## Ring1, E3 ubiquitin-protein ligase RING1, Mus musculus

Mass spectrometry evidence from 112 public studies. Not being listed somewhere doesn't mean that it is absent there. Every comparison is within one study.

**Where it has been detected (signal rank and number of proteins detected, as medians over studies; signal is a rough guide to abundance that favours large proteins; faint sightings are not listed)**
• pancreatic cancer cells; no. 2100 of 7100 (1 study)
• small intestine epithelium; no. 2000 of 4900 (1 study)
• induced regulatory T cells; no. 1800 of 3800 (1 study)
• ovary; no. 2600 of 7900 (1 study)
• neural retina; no. 2400 of 6200 (2 studies, 1700 to 3100)
• cerebral microvessels; no. 1400 of 2300 (1 study)
• MIN6 cells; no. 2900 of 8300 (1 study)
• splenic red pulp macrophages; no. 2500 of 6400 (1 study)
• hematopoietic progenitor cells; no. 2600 of 6600 (1 study)
• B cells; no. 2500 of 6000 (1 study)
• glomerulus; no. 2800 of 7400 (2 studies, 2000 to 3600)
• mIMCD3 cells; no. 2500 of 5400 (1 study)
• retina; no. 2800 of 5800 (7 studies, 1100 to 4900)
• activated B cells; no. 3200 of 7800 (2 studies, 2900 to 3500)
• spleen B cells; no. 2900 of 5900 (2 studies, 2500 to 3200)
• CD8+ T cells; no. 3200 of 7100 (7 studies, 2700 to 4500)
• naive CD4+ T cells; no. 2400 of 3800 (1 study)
• mesangial cells; no. 2300 of 3500 (1 study)
• cultured microglia; no. 3300 of 7000 (1 study)
• primary neurons; no. 3800 of 9200 (1 study)
• lung adenocarcinoma cells; no. 2900 of 5500 (1 study)
• small cell lung cancer cells; no. 3100 of 5700 (1 study)
• glomerular endothelial cells; no. 2600 of 4000 (1 study)
• pluripotent stem cells; no. 3500 of 7000 (1 study)
• prefrontal cortex; no. 3400 of 6400 (1 study)
• microglia; no. 3500 of 6700 (6 studies, 1800 to 4600)
• T cells; no. 3500 of 6800 (2 studies, 3000 to 4100)
• CD4+ T cells; no. 3500 of 6600 (6 studies, 2800 to 4200)
• peritoneal macrophages; no. 3600 of 6800 (1 study)
• kidney medullary cells; no. 2900 of 4200 (1 study)
• astrocytes; no. 3700 of 6800 (2 studies, 3500 to 3800)
• mast cells; no. 3600 of 6600 (1 study)
• E0771 cells; no. 3500 of 6000 (1 study)
• MutuDC cells; no. 3700 of 6400 (1 study)
• cytotoxic T cells; no. 3700 of 6600 (5 studies, 3100 to 4100)
• intestine; no. 4100 of 7800 (2 studies, 3700 to 4400)
• heart; no. 3300 of 4900 (1 study)
• immortalized bone marrow-derived macrophages; no. 3400 of 5100 (1 study)
• NIH-3T3 cells; no. 3600 of 5700 (1 study)
• glomeruli; no. 4700 of 9700 (1 study)
• marginal zone B cells; no. 3300 of 4900 (1 study)
• splenic marginal zone B cells; no. 3300 of 4900 (1 study)
• spleen; no. 4400 of 8200 (6 studies, 2100 to 5300)
• spermatocytes; no. 4100 of 7000 (1 study)
• subcutaneous adipose tissue; no. 4600 of 8700 (1 study)
• thymus; no. 4400 of 8000 (1 study)
• visceral adipose tissue; no. 4600 of 8700 (1 study)
• brain endothelial cells; no. 3700 of 5500 (1 study)
• brown adipose tissue; no. 4400 of 7900 (1 study)
• embryonic fibroblasts; no. 4200 of 6900 (6 studies, 2500 to 5000)
• lung tumor; no. 3800 of 5500 (1 study)
• BV-2 cells; no. 4600 of 8100 (1 study)
• diaphragm; no. 4000 of 6100 (1 study)
• kidney; no. 4600 of 7900 (5 studies, 3300 to 5900)
• spinal cord macrophages; no. 4700 of 8400 (1 study)
• bone marrow inflammatory monocytes; no. 4300 of 6700 (1 study)
• lung; no. 4800 of 8200 (4 studies, 1900 to 6000)
• stomach; no. 4800 of 8000 (2 studies, 4200 to 5400)
• liver; no. 4400 of 6500 (5 studies, 2900 to 5700)
• hypothalamus; no. 4400 of 6300 (1 study)
• lung fibroblasts; no. 4600 of 7100 (1 study)
• round spermatids; no. 4600 of 7000 (1 study)
• blood progenitor cells; no. 5000 of 8300 (1 study)
• kidney glomerulus; no. 5300 of 8800 (1 study)
• colon; no. 5000 of 7500 (1 study)
• cortical neurons; no. 5400 of 8600 (1 study)
• anterior presomitic mesoderm; no. 5100 of 7800 (1 study)
• lymph node T cells; no. 4800 of 7000 (1 study)
• testis; no. 5500 of 8900 (2 studies, 4700 to 6400)
• Th2 cells; no. 4900 of 7100 (1 study)
• brain; no. 6400 of 10000 (2 studies, 6200 to 6500)

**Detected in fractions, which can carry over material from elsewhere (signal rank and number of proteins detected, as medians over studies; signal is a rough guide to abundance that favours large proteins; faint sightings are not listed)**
• brain, nucleus; no. 860 of 3100 (1 study)
• kidney, nuclear extract; no. 1800 of 7200 (1 study)
• C2C12 cells, nucleus; no. 1600 of 5800 (1 study)

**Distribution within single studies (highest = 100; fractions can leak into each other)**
• microglia 100, cultured microglia 21, BV-2 cells 12
• fractions of neural stem cells: nucleus 100, whole 34, cytosol 24

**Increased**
• 4 weeks vs 1 week of age — brain of C57BL/6J mice — 1.6x (n=9)
• Acly shRNA knockdown vs control — mouse C3H10T1/2 cells — 1.7x (n=3)
• Foxn1 overexpression vs GFP control, both in normoxia — cultured mouse keratinocytes co-cultured with dermal fibroblasts — 2.7x
• Foxn1 overexpression vs GFP control, both in hypoxia — cultured mouse keratinocytes co-cultured with dermal fibroblasts — 2.4x
• Pkp2 conditional knockout vs control — right ventricle of mice — 2.2x (n=5)

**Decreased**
• TLR9 ligand added vs none, in wild-type B cells stimulated with anti-IgM and anti-CD40 — splenic CD23+ B cells from mice, purified and stimulated in vitro — 1.6x (n=4)
• TLR9 ligand added vs none, in Rock1 knockout B cells stimulated with anti-IgM and anti-CD40 — splenic CD23+ B cells from mice, purified and stimulated in vitro — 1.7x (n=4)
• cycloheximide (12 h) vs untreated (12 h) — cultured early preimplantation embryos of mice — quantified only in Control 12 h (n=2)
• osmotic stress (sucrose 450 mosm/L, 24 h) vs control medium, both mock transfected — mouse embryonic fibroblast (MEF) cells — 1.9x (n=5)
• beta-cell Vps41 knockout vs floxed control — pancreatic islets of female mice — 2x (n=3)
• zygotene vs leptotene spermatocytes — sorted male germ cells from mouse testis — 2.6x (n=3)

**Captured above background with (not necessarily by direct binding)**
• HA-IKZF1 wild-type pull-down vs control cells pull-down — anti-HA pull-downs from mouse B3 pre-B cells — quantified only in IKZF1 wild type (n=3)

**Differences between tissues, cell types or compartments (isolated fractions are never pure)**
• nucleus vs whole cell input — mouse neural stem cells — 2.9x higher (n=4)
• nucleus vs cytosol — mouse neural stem cells — 3.9x higher (n=4)

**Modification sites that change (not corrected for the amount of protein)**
• S229 phosphorylation (O35730): JAK2 V617F vs wild-type JAK2, both untreated — mouse Ba/F3 pro-B cells expressing JAK2 — 1.8x higher (n=4)
• S229 phosphorylation (O35730): EPO vs untreated, wild-type JAK2 — mouse Ba/F3 pro-B cells expressing JAK2 — 2.5x higher (n=4)
• S229 phosphorylation (O35730): 32 °C vs 37 °C, both in 350 mOsm/l medium — quiescent primary lung fibroblasts from mice, grown to confluence in culture — 1.5x higher (n=2)
• S248 and/or S254 phosphorylation (O35730): EPO vs untreated, wild-type JAK2 — mouse Ba/F3 pro-B cells expressing JAK2 — 2.4x lower (n=4)